== Effect of Gallionella Form II Rubisco on Synechocystis sp. PCC 6803 depleted of native Rubisco [1-426 of 853] ==

The native Form I Rubisco of Synechocystis sp. PCC 6803 was depleted by CRISPR interference against the rbcLXS operon. In one strain, a plasmid also supplied CbbM, the Form II Rubisco of Gallionella, which functions as a small-subunit-free dimer outside carboxysomes. Both strains were induced with anhydrotetracycline and grown on 5% CO2 without oxygen.

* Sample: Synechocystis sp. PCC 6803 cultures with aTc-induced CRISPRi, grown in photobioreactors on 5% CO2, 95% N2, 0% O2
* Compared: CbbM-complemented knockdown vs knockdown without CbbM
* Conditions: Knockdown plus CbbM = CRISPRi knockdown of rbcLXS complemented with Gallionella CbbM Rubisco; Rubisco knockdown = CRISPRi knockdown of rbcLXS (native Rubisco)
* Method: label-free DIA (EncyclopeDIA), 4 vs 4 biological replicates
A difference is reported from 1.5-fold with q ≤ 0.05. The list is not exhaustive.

Of 1482 proteins compared, 427 were higher and 426 lower in “Knockdown plus CbbM” than in “Rubisco knockdown”.

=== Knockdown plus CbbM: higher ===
Gene	Name	Fold	q
WTGAL		520-fold	2e-06
moeA	Molybdopterin molybdenumtransferase	21-fold	4e-06
bioD	ATP-dependent dethiobiotin synthetase BioD	14-fold	2e-05
speA2	Biosynthetic arginine decarboxylase 2	13-fold	1e-06
slr0378	7-beta-(4-carbaxybutanamido)cephalosporanic acid acylase	12-fold	0.003
hemF	Oxygen-dependent coproporphyrinogen-III oxidase	12-fold	2e-06
cbiL	S-adenosyl-methionine: precorrin-2 methyltransferase	10-fold	6e-05
petB	Cytochrome b6	9.1-fold	3e-05
sll0638	Sll0638 protein	9.1-fold	0.0008
ndhF	NAD(P)H-quinone oxidoreductase chain 5	8.8-fold	0.006
cbiF	Precorrin methylase	8.8-fold	0.0001
nirA	Ferredoxin--nitrite reductase	8.6-fold	2e-06
ggt	Glutathione hydrolase proenzyme	7.9-fold	0.002
pbsA1	Heme oxygenase 1	7.4-fold	6e-06
sll0625	Sll0625 protein	7.4-fold	1e-05
sll0446	Sll0446 protein	7.2-fold	2e-05
sll0938	Aspartate transaminase	7-fold	6e-06
thiL	Thiamine-monophosphate kinase	7-fold	0.001
slr1287	Slr1287 protein	6.8-fold	0.0008
hemL	Glutamate-1-semialdehyde 2,1-aminomutase	6.7-fold	7e-06
slr0912	Slr0912 protein	6.7-fold	0.001
narB	Nitrate reductase	6.6-fold	0.0009
ndhD1	NAD(P)H-quinone oxidoreductase chain 4-1	6.5-fold	0.0003
smpB	SsrA-binding protein	6.5-fold	0.0004
slr0626	Slr0626 protein	6.1-fold	7e-06
panB	3-methyl-2-oxobutanoate hydroxymethyltransferase	6-fold	6e-05
sll1138	Sll1138 protein	5.9-fold	0.006
ssl0353	Ssl0353 protein	5.9-fold	0.004
acnB	Aconitate hydratase B	5.9-fold	2e-05
sll0321	Sll0321 protein	5.8-fold	7e-05
degT	Pleiotropic regulatory protein	5.8-fold	6e-06
slr7061	CRISPR-associated protein TM1812	5.7-fold	0.008
lysA	Diaminopimelate decarboxylase	5.7-fold	5e-06
slr0580	Slr0580 protein	5.6-fold	0.0004
sll1466	Sll1466 protein	5.4-fold	0.0002
trpS	Tryptophan--tRNA ligase	5.4-fold	7e-06
gmhA	Phosphoheptose isomerase	5.3-fold	0.009
ilvA	L-threonine dehydratase	5.2-fold	6e-06
malQ	4-alpha-glucanotransferase	5.2-fold	3e-05
hisI	Histidine biosynthesis bifunctional protein HisIE	5.1-fold	0.003
chlP	Geranylgeranyl diphosphate reductase	5.1-fold	8e-06
sll6093	ParA family chromosome partitioning protein	5-fold	0.0001
rplT	Large ribosomal subunit protein bL20	5-fold	0.0003
nadK1	NAD kinase 1	4.9-fold	0.0001
secY	Protein translocase subunit SecY	4.9-fold	0.0002
cphB	Cyanophycinase	4.8-fold	2e-05
cbiT	tRNA (guanine(46)-N(7))-methyltransferase	4.8-fold	0.0002
sll1071	Sll1071 protein	4.8-fold	6e-05
fabH	Beta-ketoacyl-[acyl-carrier-protein] synthase III	4.8-fold	8e-06
chlD	Magnesium-chelatase subunit ChlD	4.7-fold	4e-05
slr1507	Slr1507 protein	4.7-fold	0.0002
dapF	Diaminopimelate epimerase	4.7-fold	8e-06
slr0147	Slr0147 protein	4.7-fold	4e-05
chlH	magnesium chelatase	4.5-fold	0.0006
slr0787	Bifunctional NMN adenylyltransferase/Nudix hydrolase	4.5-fold	0.002
glgP	Alpha-1,4 glucan phosphorylase	4.5-fold	4e-06
hpf	Ribosome hibernation promotion factor	4.4-fold	7e-06
fabI	Enoyl-[acyl-carrier-protein] reductase [NADH] FabI	4.3-fold	2e-05
rpsH	Small ribosomal subunit protein uS8	4.3-fold	0.0003
slr5018	Slr5018 protein	4.3-fold	0.02
sll1367	Sll1367 protein	4.3-fold	0.002
slr0031	Slr0031 protein	4.3-fold	0.0001
slr0992	Putative tRNA (cytidine(34)-2'-O)-methyltransferase	4.3-fold	0.006
cysK	Cysteine synthase	4.2-fold	6e-06
pdxH	Pyridoxine/pyridoxamine 5'-phosphate oxidase	4.2-fold	0.0002
pdxJ	Pyridoxine 5'-phosphate synthase	4.2-fold	8e-05
hslO	33 kDa chaperonin	4.2-fold	0.007
sll1739	Sll1739 protein	4.1-fold	0.002
cysQ	inositol-phosphate phosphatase	4.1-fold	0.001
speA1	Biosynthetic arginine decarboxylase 1	4.1-fold	1e-05
sll1895	Uncharacterized protein sll1895	4.1-fold	0.02
gloB	Hydroxyacylglutathione hydrolase	4.1-fold	6e-05
hemB	Delta-aminolevulinic acid dehydratase	4.1-fold	2e-05
fabZ	3-hydroxyacyl-[acyl-carrier-protein] dehydratase FabZ	4.1-fold	0.0001
fabF	3-oxoacyl-[acyl-carrier-protein] synthase 2	4-fold	2e-05
psbC	Photosystem II CP43 reaction center protein	4-fold	1e-05
slr1724	Slr1724 protein	4-fold	0.002
sll0148	Sll0148 protein	4-fold	0.0001
rpsR	Small ribosomal subunit protein bS18	4-fold	0.004
glgX	Glycogen operon protein GlgX	4-fold	2e-05
gpmB	Phosphoglycerate mutase	4-fold	0.0008
slr1588	Regulatory components of sensory transduction system	4-fold	0.0001
anmK	Anhydro-N-acetylmuramic acid kinase	3.9-fold	7e-05
slr0151	Slr0151 protein	3.9-fold	0.003
ssr3000	Ssr3000 protein	3.9-fold	0.003
lysS	Lysine--tRNA ligase	3.8-fold	1e-05
slr0537	Uncharacterized sugar kinase slr0537	3.8-fold	1e-05
purD	Phosphoribosylamine--glycine ligase	3.8-fold	4e-05
rpsC	Small ribosomal subunit protein uS3	3.8-fold	4e-05
sll0742	Sll0742 protein	3.8-fold	0.0005
apcB	Allophycocyanin beta chain	3.8-fold	4e-05
groEL1	Chaperonin GroEL 1	3.7-fold	0.0001
glyQ	Glycine--tRNA ligase alpha subunit	3.7-fold	0.0002
rfbA	Glucose-1-phosphate thymidylyltransferase	3.7-fold	0.001
sll0640	Uncharacterized transporter sll0640	3.7-fold	0.001
slr2124	Short-chain alcohol dehydrogenase family	3.6-fold	0.007
slr1343	Slr1343 protein	3.6-fold	0.005
csd	Probable cysteine desulfurase	3.6-fold	0.001
gltB	Ferredoxin-dependent glutamate synthase 1	3.6-fold	2e-05
lim17	beta-fructofuranosidase	3.6-fold	0.007
thyX	Flavin-dependent thymidylate synthase	3.6-fold	4e-05
mtnP	S-methyl-5'-thioadenosine phosphorylase	3.5-fold	0.0001
psaL	Photosystem I reaction center subunit XI	3.5-fold	2e-05
nhaS3	High-affinity Na(+)/H(+) antiporter NhaS3	3.5-fold	0.004
rpsD	Small ribosomal subunit protein uS4	3.5-fold	2e-05
hoxF	Hydrogenase subunit	3.5-fold	4e-05
pyrB	Aspartate carbamoyltransferase catalytic subunit	3.5-fold	0.002
dnaB	Replicative DNA helicase DnaB	3.5-fold	0.0009
nrtC	Nitrate import ATP-binding protein NrtC	3.5-fold	0.0006
sir	Sulfite reductase [ferredoxin]	3.4-fold	0.0001
rplW	Large ribosomal subunit protein uL23	3.4-fold	0.0001
speB1	N(1)-aminopropylagmatine ureohydrolase	3.4-fold	4e-05
chlG	Chlorophyll a synthase	3.4-fold	0.002
sll1178	Uncharacterized protein sll1178	3.4-fold	0.0006
slr2094	D-fructose 1,6-bisphosphatase class 2/sedoheptulose 1,7-bisphosphatase	3.4-fold	0.0001
slr5022	Slr5022 protein	3.4-fold	0.003
ilvE	Probable branched-chain-amino-acid aminotransferase	3.4-fold	9e-05
sll0195	ATP-dependent proteinase BsgA	3.3-fold	0.002
thiC	Phosphomethylpyrimidine synthase	3.3-fold	3e-05
slr0380	Slr0380 protein	3.3-fold	0.0002
folB	Probable dihydroneopterin aldolase	3.3-fold	0.0001
sll0888	Sll0888 protein	3.3-fold	0.02
cpcG	Phycobilisome rod-core linker polypeptide CpcG	3.2-fold	5e-05
hisC	Histidinol-phosphate aminotransferase	3.2-fold	2e-05
sll0912	ABC transporter	3.2-fold	6e-05
glgC	Glucose-1-phosphate adenylyltransferase	3.2-fold	0.0002
sll0007	Sll0007 protein	3.2-fold	0.0002
rpmI	Large ribosomal subunit protein bL35	3.2-fold	0.03
trpG	Anthranilate synthase component II	3.2-fold	0.002
slr0049	Carboxyaminopropylagmatine dehydrogenase	3.2-fold	5e-05
ilvG	Acetolactate synthase	3.2-fold	0.03
phrA	Deoxyribodipyrimidine photo-lyase	3.2-fold	8e-05
sat	Sulfate adenylyltransferase	3.2-fold	0.0001
slr6014	Slr6014 protein	3.1-fold	5e-05
cefD	Isopenicillin N epimerase	3.1-fold	8e-05
ssl3829	Ssl3829 protein	3.1-fold	0.009
galE	UDP-glucose 4-epimerase	3.1-fold	0.0001
gloA	Probable lactoylglutathione lyase	3.1-fold	0.0002
slr1670	Slr1670 protein	3.1-fold	0.006
prmA	Ribosomal protein L11 methyltransferase	3.1-fold	0.0003
psaB	Photosystem I P700 chlorophyll a apoprotein A2	3.1-fold	5e-05
sll0529	Sll0529 protein	3.1-fold	2e-05
metK	S-adenosylmethionine synthase	3-fold	4e-05
tktA	Transketolase	3-fold	0.0003
sll1967	Uncharacterized RNA methyltransferase sll1967	3-fold	0.0001
purB	Adenylosuccinate lyase	3-fold	0.0002
sll0601	Deaminated glutathione amidase	3-fold	0.0004
rpsG	Small ribosomal subunit protein uS7	3-fold	0.001
argD	Acetylornithine aminotransferase	2.9-fold	0.0001
hisD	Histidinol dehydrogenase	2.9-fold	1e-05
sll1304	Probable ketose 3-epimerase	2.9-fold	0.0003
gltD	NADH-glutamate synthase small subunit	2.9-fold	4e-05
cysM	cysteine synthase	2.9-fold	0.0002
rplS	Large ribosomal subunit protein bL19	2.9-fold	8e-05
sll0830	Elongation factor G-like protein	2.9-fold	2e-05
gap2	Glyceraldehyde-3-phosphate dehydrogenase 2	2.9-fold	4e-05
groEL2	Chaperonin GroEL 2	2.9-fold	0.0002
tuf	Elongation factor Tu	2.8-fold	8e-05
secE	Protein translocase subunit SecE	2.8-fold	0.04
gatA	Glutamyl-tRNA(Gln) amidotransferase subunit A	2.8-fold	5e-05
nifJ	Putative pyruvate-flavodoxin oxidoreductase	2.8-fold	0.006
ahcY	Adenosylhomocysteinase	2.8-fold	0.0004
dnaE-N	DNA polymerase III subunit alpha	2.8-fold	0.009
sll1770	Uncharacterized protein sll1770	2.8-fold	0.03
purC	Phosphoribosylaminoimidazole-succinocarboxamide synthase	2.8-fold	0.006
sll1049	Sll1049 protein	2.8-fold	0.0002
sll0816	Uncharacterized oxidoreductase sll0816	2.8-fold	0.001
manA	Mannose-6-phosphate isomerase	2.8-fold	0.03
sll1130	Sll1130 protein	2.8-fold	0.0001
gdmH	Guanidine hydrolase	2.8-fold	0.03
trpE	Anthranilate synthase component 1	2.8-fold	0.0006
slr0923	Probable small ribosomal subunit protein cS23	2.7-fold	0.0001
fni	Isopentenyl-diphosphate delta-isomerase	2.7-fold	0.003
slr0651	Slr0651 protein	2.7-fold	0.0009
gpmI	2,3-bisphosphoglycerate-independent phosphoglycerate mutase	2.7-fold	5e-05
gabD	Probable succinate-semialdehyde dehydrogenase [NADP(+)]	2.7-fold	0.001
plsX	Phosphate acyltransferase	2.7-fold	0.002
aroA	3-phosphoshikimate 1-carboxyvinyltransferase	2.7-fold	4e-05
por	Light-dependent protochlorophyllide reductase	2.7-fold	0.0002
nifS	cysteine desulfurase	2.7-fold	0.0004
hemE	Uroporphyrinogen decarboxylase	2.7-fold	0.0003
sll8012	Uncharacterized protein	2.7-fold	0.0002
proS	Proline--tRNA ligase	2.7-fold	5e-05
hemH	Ferrochelatase	2.6-fold	0.0007
im30	Chloroplast membrane-associated 30 kD protein	2.6-fold	0.02
aroB	3-dehydroquinate synthase	2.6-fold	8e-05
cynS	Cyanate hydratase	2.6-fold	0.0002
icd	Isocitrate dehydrogenase [NADP]	2.6-fold	0.0009
slr1924	D-alanyl-D-alanine carboxypeptidase	2.6-fold	0.003
fbaA	Fructose-bisphosphate aldolase class 2	2.6-fold	0.007
sll0887	Sll0887 protein	2.6-fold	0.0005
ggpS	Glucosylglycerol-phosphate synthase	2.6-fold	5e-05
sll0735	Sll0735 protein	2.6-fold	0.0004
slr1140	3-amino-5-hydroxybenzoic acid synthase	2.6-fold	0.0002
hoxH	Hydrogenase large subunit	2.6-fold	0.0002
tyrA	Prephenate dehydrogenase	2.6-fold	0.003
mltA	peptidoglycan lytic exotransglycosylase	2.6-fold	0.0002
rplU	Large ribosomal subunit protein bL21	2.6-fold	0.004
rplA	Large ribosomal subunit protein uL1	2.6-fold	0.0001
serS	Serine--tRNA ligase	2.6-fold	3e-05
cbiH	Precorrin methylase	2.6-fold	0.0007
hoxY	Hydrogenase small subunit	2.6-fold	0.0004
slr1923	Slr1923 protein	2.6-fold	0.0003
trpC	Indole-3-glycerol phosphate synthase	2.5-fold	0.001
purF	Amidophosphoribosyltransferase	2.5-fold	6e-05
slr0586	Slr0586 protein	2.5-fold	0.0004
psbA2	Photosystem II protein D1 2	2.5-fold	5e-05
aroC	Chorismate synthase	2.5-fold	0.0001
lytB	Amidase enhancer	2.5-fold	0.0004
frmA	S-(hydroxymethyl)glutathione dehydrogenase	2.5-fold	8e-05
gdhA	NADP-specific glutamate dehydrogenase	2.5-fold	0.0004

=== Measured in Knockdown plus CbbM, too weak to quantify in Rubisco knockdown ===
Symbol	Name	Replicates detected
sll0659	Sll0659 protein	4/4
queC	7-cyano-7-deazaguanine synthase	4/4
nadA	Quinolinate synthase	4/4
sll0385	Putative ABC transporter ATP-binding protein sll0385	4/4
slr0401	Spermidine/putrescine-binding periplasmic protein	4/4

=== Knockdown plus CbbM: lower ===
Symbol	Protein name	Fold	q
hsp17	16.6 kDa small heat shock protein, molecular chaperon	31-fold	6e-05
ccaA	Carbonic anhydrase	23-fold	0.01
slr1167	Uncharacterized oxidoreductase slr1167	22-fold	6e-06
slr1218	Slr1218 protein	12-fold	2e-06
slr1206	Slr1206 protein	10-fold	0.003
sll0925	Uncharacterized protein sll0925	10-fold	1e-05
sll1862	Sll1862 protein	10-fold	6e-06
sphX	Protein SphX	9.9-fold	2e-06
ssl0294	UPF0426 protein ssl0294	9.9-fold	1e-05
slr0967	Slr0967 protein	9.7-fold	1e-05
slr1704	Slr1704 protein	9.4-fold	0.0001
slr0250	Slr0250 protein	8.8-fold	1e-05
ssr0693	Ssr0693 protein	8.7-fold	2e-06
ssl8003	Uncharacterized protein	8.4-fold	6e-05
slr1590	Slr1590 protein	8.4-fold	0.004
slr1362	Slr1362 protein	8.3-fold	2e-05
sll0008	Sll0008 protein	7.7-fold	7e-06
slr0587	Slr0587 protein	7.3-fold	0.002
slr6044	Slr6044 protein	7.2-fold	4e-05
ssl7038	Ssl7038 protein	7.2-fold	0.0002
slr0038	Slr0038 protein	6.9-fold	8e-06
sll1892	Sll1892 protein	6.9-fold	2e-06
ssr6048	Ssr6048 protein	6.7-fold	3e-05
mutS	DNA mismatch repair protein MutS	6.3-fold	4e-05
sll0301	Sll0301 protein	6.2-fold	4e-06
ssl6035	Ssl6035 protein	6.1-fold	3e-05
slr0731	Slr0731 protein	6-fold	8e-06
phaP	Phasin PhaP	6-fold	3e-05
slr5088	Slr5088 protein	5.9-fold	7e-06
ssr1114	Ssr1114 protein	5.9-fold	4e-05
sll1837	Sll1837 protein	5.8-fold	2e-05
sll1940	Sll1940 protein	5.6-fold	9e-06
sll1239	Sll1239 protein	5.6-fold	1e-05
ssl8008	Ssl8008 protein	5.5-fold	0.0001
sbpA	Sulfate-binding protein	5.5-fold	0.0004
sll1863	Sll1863 protein	5.4-fold	8e-05
slr1104	Slr1104 protein	5.4-fold	9e-05
slr0333	Slr0333 protein	5.3-fold	0.003
sll7086	Uncharacterized protein	5.3-fold	4e-06
sll1338	Sll1338 protein	5.3-fold	3e-05
sll1769	Thylakoid protein sll1769	5.3-fold	3e-05
slr1037	CheY subfamily	5.3-fold	5e-05
sll0630	Sll0630 protein	5.3-fold	2e-05
sll1735	Uncharacterized protein sll1735	5.2-fold	4e-05
slr1768	Slr1768 protein	5.2-fold	2e-05
slr0729	Thylakoid-associated protein slr0729	5.2-fold	2e-05
sll0790	histidine kinase	5.1-fold	0.003
sll0982	Uncharacterized thylakoid-associated protein sll0982	5.1-fold	2e-05
arsC	Glutaredoxin arsenate reductase	5.1-fold	5e-05
sll1388	Universal stress protein Sll1388	5.1-fold	0.008
slr2000	Slr2000 protein	4.9-fold	0.0001
dfa4	Putative diflavin flavoprotein A 4	4.9-fold	0.001
slr1624	Slr1624 protein	4.8-fold	4e-05
slr0431	Slr0431 protein	4.7-fold	7e-05
slr1220	Slr1220 protein	4.7-fold	5e-05
slr0516	Uncharacterized protein slr0516	4.7-fold	0.003
ycf23	Ycf23 protein	4.6-fold	3e-05
ccmL	Carboxysome shell vertex protein CcmL	4.5-fold	7e-06
ssl3044	Hydrogenase component	4.5-fold	2e-05
slr0535	Serine proteinase	4.5-fold	9e-05
slr1767	Slr1767 protein	4.5-fold	0.0001
sll0361	Sll0361 protein	4.5-fold	0.0003
sll1292	CheY subfamily	4.5-fold	7e-06
sll0995	Sll0995 protein	4.4-fold	0.0001
kaiC1	Circadian clock oscillator protein KaiC 1	4.4-fold	0.02
slr0955	Uncharacterized tRNA/rRNA methyltransferase slr0955	4.4-fold	0.0001
ndhM	NAD(P)H-quinone oxidoreductase subunit M	4.3-fold	5e-05
ftsZ	Cell division protein FtsZ	4.3-fold	3e-05
slr0420	Slr0420 protein	4.3-fold	6e-05
ssr1528	Ssr1528 protein	4.3-fold	1e-05
sepF	Cell division protein SepF	4.2-fold	7e-06
slr1275	Slr1275 protein	4.2-fold	8e-05
ureB	Urease subunit beta	4.2-fold	0.0002
slr0581	Slr0581 protein	4.1-fold	0.0002
ndhO	NAD(P)H-quinone oxidoreductase subunit O	4.1-fold	5e-05
gspD	General secretion pathway protein D	4.1-fold	6e-06
ssl1911	Ssl1911 protein	4.1-fold	0.0008
moxR	MoxR protein	4.1-fold	5e-05
sll5048	Sll5048 protein	4.1-fold	0.03
psbP	CyanoP	4-fold	0.0001
slr1258	Slr1258 protein	4-fold	0.0004
sll0034	Sll0034 protein	4-fold	0.0002
psb28	Photosystem II reaction center Psb28 protein	4-fold	0.0002
arsI2/arsI1	Arsenate reductase ArsI2	3.9-fold	7e-05
mom72	Mitochondrial outer membrane 72K protein	3.9-fold	2e-05
slr1926	Slr1926 protein	3.9-fold	4e-05
sll1665	Sll1665 protein	3.9-fold	0.0007
slr0695	Slr0695 protein	3.8-fold	9e-05
slr1931	Slr1931 protein	3.8-fold	0.001
sll5128	Uncharacterized protein	3.8-fold	0.002
ssl5095	Antitoxin	3.8-fold	3e-05
slr0058	Slr0058 protein	3.8-fold	2e-05
ssr1951	Ssr1951 protein	3.8-fold	4e-05
slr6042	Slr6042 protein	3.8-fold	0.0002
rbpA	Putative RNA-binding protein RbpA	3.7-fold	0.01
sll0443	Sll0443 protein	3.7-fold	6e-05
sll0038	PatA subfamily	3.7-fold	0.02
ccmO	Carboxysome assembly protein CcmO	3.7-fold	7e-06
sll0319	Sll0319 protein	3.7-fold	0.0001
slr1272	Slr1272 protein	3.7-fold	6e-05
slr1909	NarL subfamily	3.7-fold	7e-05
slr0678	Putative biopolymer transport protein ExbD	3.7-fold	0.004
slr1276	Slr1276 protein	3.6-fold	0.0007
sll1284	Serine esterase	3.6-fold	0.0001
nadB	L-aspartate oxidase	3.6-fold	0.01
slr0848	Slr0848 protein	3.6-fold	0.0002
sll1505	Sll1505 protein	3.6-fold	0.003
pyrR	Bifunctional protein PyrR	3.6-fold	1e-05
hofG	General secretion pathway protein G	3.6-fold	0.0005
ssl1918	Ssl1918 protein	3.5-fold	2e-05
ssl0352	Ssl0352 protein	3.5-fold	0.0003
slr1260	Slr1260 protein	3.5-fold	5e-05
sll0471	Sll0471 protein	3.5-fold	0.007
slr6043	Slr6043 protein	3.5-fold	0.0003
slr0112	Slr0112 protein	3.4-fold	0.01
natB	Periplasmic binding protein of ABC transporter for natural amino acids	3.4-fold	7e-05
ppk	Polyphosphate kinase	3.4-fold	0.006
slr2144	Slr2144 protein	3.4-fold	1e-05
slr1232	Slr1232 protein	3.3-fold	0.004
P74174		3.3-fold	0.001
slr6056	Slr6056 protein	3.3-fold	9e-05
slr0376	Slr0376 protein	3.3-fold	6e-05
slr1612	Slr1612 protein	3.3-fold	0.05
sll0381	Sll0381 protein	3.3-fold	0.0003
sll0180	Sll0180 protein	3.3-fold	0.0001
slr1391	Slr1391 protein	3.3-fold	0.0005
slr2025	Slr2025 protein	3.3-fold	0.0002
slr1353	Uncharacterized protein slr1353	3.2-fold	2e-05
sll1891	Sll1891 protein	3.2-fold	0.0007
slr1207	Slr1207 protein	3.2-fold	0.0001
ssl5065	Uncharacterized protein	3.2-fold	0.0002
sll0565	Sll0565 protein	3.2-fold	0.03
rnd	Ribonuclease D	3.2-fold	2e-05
ssr1765	UPF0150 protein ssr1765	3.2-fold	4e-05
glk	Glucokinase	3.2-fold	0.0001
sll0176	Sll0176 protein	3.2-fold	0.004
sll0162	Sll0162 protein	3.1-fold	0.0003
opcA	Putative OxPP cycle protein OpcA	3.1-fold	3e-05
slr2024	CheY subfamily	3.1-fold	8e-05
ccmK2	Carboxysome shell protein CcmK2	3.1-fold	0.0006
sll0470	Sll0470 protein	3.1-fold	0.0001
slr1270	Slr1270 protein	3.1-fold	0.0006
sll0788	Sll0788 protein	3.1-fold	0.005
slr1908	Slr1908 protein	3.1-fold	0.0002
pyrE	Orotate phosphoribosyltransferase	3.1-fold	0.0004
slr1076	Slr1076 protein	3.1-fold	0.0002
sll1080	Sll1080 protein	3.1-fold	0.0001
thrC	Threonine synthase	3.1-fold	2e-05
ssl2595	Ssl2595 protein	3.1-fold	6e-05
sll0426	Sll0426 protein	3-fold	0.02
slr1740	Extracellular solute-binding protein	3-fold	0.0001
slr1826	Slr1826 protein	3-fold	0.0001
sll1021	Flotillin family inner membrane protein sll1021	3-fold	0.0001
slr1841	Slr1841 protein	3-fold	5e-05
sll0039	CheY subfamily	3-fold	3e-05
slr0443	Slr0443 protein	3-fold	0.0005
ssl7004	Ssl7004 protein	3-fold	9e-05
minE	Putative cell division topological specificity factor	3-fold	0.0001
sll0886	Sll0886 protein	3-fold	0.0001
slr6101	Slr6101 protein	2.9-fold	0.0002
tar	Methyl-accepting chemotaxis protein II	2.9-fold	0.0001
spkC	Serine/threonine-protein kinase C	2.9-fold	0.0002
slr1024	Slr1024 protein	2.9-fold	0.0002
sll0230	UPF0045 protein sll0230	2.9-fold	0.004
sll1053	Sll1053 protein	2.9-fold	0.0002
pcyA	Phycocyanobilin:ferredoxin oxidoreductase	2.9-fold	0.006
slr0953	sucrose-phosphate phosphatase	2.9-fold	0.005
slr0065	Slr0065 protein	2.8-fold	0.004
ssl1792	Ssl1792 protein	2.8-fold	0.0002
clpB1	Chaperone protein ClpB 1	2.8-fold	0.001
rbcR	Probable RuBisCO transcriptional regulator	2.8-fold	0.003
sll1613	Uncharacterized protein sll1613	2.8-fold	0.0001
slr0483	Slr0483 protein	2.8-fold	0.0005
sll0921	NarL subfamily	2.8-fold	6e-05
sll5066	Sll5066 protein	2.8-fold	0.001
sll1123	Sll1123 protein	2.8-fold	0.008
moeB	Probable adenylyltransferase/sulfurtransferase MoeZ	2.8-fold	4e-05
efp	Elongation factor P	2.8-fold	0.0004
slr0545	Auxin-induced protein	2.8-fold	0.05
ssr2781	Ssr2781 protein	2.8-fold	0.0002
ssl0832	Ssl0832 protein	2.8-fold	0.006
bfrA	Bacterial ferritin	2.8-fold	0.0004
dfa2	Putative diflavin flavoprotein A 2	2.7-fold	0.006
mcpA	Methyl-accepting chemotaxis protein	2.7-fold	4e-05
gpx2	Hydroperoxy fatty acid reductase Gpx2	2.7-fold	0.0002
rub	Rubredoxin	2.7-fold	0.0001
sll1652	Sll1652 protein	2.7-fold	0.0007
slr8016	Plasmid partitioning protein	2.7-fold	0.005
sll0069	Sll0069 protein	2.7-fold	0.007
gmk	Guanylate kinase	2.7-fold	0.003
slr1958	Slr1958 protein	2.7-fold	4e-05
slr0398	Slr0398 protein	2.7-fold	0.0002
hhoB	Putative serine protease HhoB	2.7-fold	0.001
slr0971	Slr0971 protein	2.6-fold	0.006
sll1106	Sll1106 protein	2.6-fold	0.004
slr2084	Slr2084 protein	2.6-fold	0.0006
sll1290	Uncharacterized ribonuclease sll1290	2.6-fold	0.003
sll0558	Ycf53-like protein	2.6-fold	0.004
sll0413	Sll0413 protein	2.6-fold	0.003
sucC	Succinate--CoA ligase	2.6-fold	0.002
slr1468	Tymocyte protein cThy28kD	2.6-fold	0.0006
ycf45	Ycf45 protein	2.6-fold	0.002
slr0869	Slr0869 protein	2.6-fold	0.03
slr7073	Slr7073 protein	2.6-fold	0.002
slr0572	Slr0572 protein	2.6-fold	0.01
sll0036	Uncharacterized protein sll0036	2.6-fold	0.0003
IAP75	Chloroplast import-associated channel IAP75	2.6-fold	0.0003
slr1421	Slr1421 protein	2.5-fold	0.01
ctaC	Cytochrome c oxidase subunit 2	2.5-fold	0.002
slr2123	D-isomer specific 2-hydroxyacid dehydrogenase family	2.5-fold	0.0002

The Gallionella Rubisco is strongly detected in the complemented strain, and CbbM restores growth of the knockdown. Many proteins shift back toward the levels of a strain with intact native Rubisco: stress-associated Hsp17, the oxidoreductase slr1167 and phasin PhaP drop, while nitrate reductase, nitrite reductase and enzymes of tetrapyrrole and cobalamin synthesis rise. The carboxysomal carbonic anhydrase CcaA is also lower in the complemented strain.